Bordetella pertussis ilvG Acetolactate synthase large subunit

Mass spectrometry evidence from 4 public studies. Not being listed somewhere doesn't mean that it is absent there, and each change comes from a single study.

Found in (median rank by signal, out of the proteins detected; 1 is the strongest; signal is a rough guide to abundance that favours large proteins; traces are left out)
- cultured cells	rank 340 of 1500 (4 studies, 300 to 470)

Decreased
- iron-depleted vs iron-replete medium, wild type — Bordetella pertussis Tohama I cultured in Steiner-Scholte medium — 4.5x (n=4)
- iron-depleted vs iron-replete medium, hfq mutant — Bordetella pertussis Tohama I cultured in Steiner-Scholte medium — 2.8x (n=4)
- JN1 rplN 5'-UTR mutant vs wild type — Bordetella pertussis Tohama I bacterial cells grown in Stainer-Scholte medium — 1.6x (n=3)